**SCO4875 (Putative sugar transferase), Streptomyces coelicolor**

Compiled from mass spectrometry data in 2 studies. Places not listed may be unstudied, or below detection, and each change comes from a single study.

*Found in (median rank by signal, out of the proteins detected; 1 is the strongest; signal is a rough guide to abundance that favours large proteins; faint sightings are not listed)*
  cultured cells  rank 780 of 1800 (1 study)

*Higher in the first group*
  41 h vs 29 h after inoculation (after vs before phosphate depletion) — mycelium of Streptomyces coelicolor M145 from batch fermentations — quantified only in M145 41 h (n=3)
  65 h vs 33 h after inoculation (after vs before phosphate depletion) — mycelium of Streptomyces coelicolor M1152 from batch fermentations — quantified only in M1152 65 h (n=3)